## dadA (D-amino acid dehydrogenase), Klebsiella pneumoniae

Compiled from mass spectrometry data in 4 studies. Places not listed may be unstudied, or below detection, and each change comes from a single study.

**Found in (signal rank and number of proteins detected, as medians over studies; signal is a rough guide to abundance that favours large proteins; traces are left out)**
- cultured cells — no. 460 of 1500 (4 studies, 300 to 870)

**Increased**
- PaDBS1R1-resistant Klebsiella pneumoniae grown in LB medium vs PaDBS1R1-sensitive Klebsiella pneumoniae grown in LB medium | resistant vs sensitive strain, both grown with 5.8 µmol/L PaDBS1R1 | 2.8-fold (n=3)

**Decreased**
- PaDBS1R1-sensitive Klebsiella pneumoniae grown in LB medium | PaDBS1R1 (5.8 µmol/L) vs untreated, in sensitive strain | 2.5-fold (n=3)